## alien COP9 signalosome complex subunit 2 in Drosophila melanogaster

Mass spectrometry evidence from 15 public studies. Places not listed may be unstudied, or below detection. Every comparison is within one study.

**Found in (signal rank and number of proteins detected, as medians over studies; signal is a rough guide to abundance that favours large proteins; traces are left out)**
prepupa	no. 480 of 6900 (1 study)
larva	no. 540 of 5100 (2 studies, 540 to 550)
preblastoderm embryo extract	no. 520 of 2500 (1 study)
testis	no. 990 of 5700 (1 study)
S2R+ cells	no. 1000 of 4200 (1 study)
embryo	no. 810 of 1600 (1 study)
S2 cells (Drosophila melanogaster with Cricket paralysis virus)	no. 840 of 1400 (1 study)
midgut	no. 1600 of 2400 (1 study)
whole body	no. 2500 of 4900 (2 studies, 2000 to 3000)
head	no. 2400 of 4600 (4 studies, 690 to 2700)

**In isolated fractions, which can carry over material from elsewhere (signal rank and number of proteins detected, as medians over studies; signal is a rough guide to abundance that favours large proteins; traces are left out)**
L2-4 cells, cytoplasm	no. 740 of 3300 (1 study)
L2-4 cells, final pellet	no. 970 of 3300 (1 study)
L2-4 cells, membranes	no. 1100 of 3900 (1 study)

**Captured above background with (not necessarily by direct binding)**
NeutrAvidin pull-downs of biotinylated proteins from fat body of Drosophila melanogaster larvae 6 h after wing imaginal disc ablation | Golgi Mgat2-TurboID vs lacZ without TurboID | 4.8-fold (n=3)
NeutrAvidin pull-downs of biotinylated proteins from fat body of Drosophila melanogaster larvae 6 h after wing imaginal disc ablation | cytosolic V5-TurboID vs lacZ without TurboID | 9.3-fold (n=3)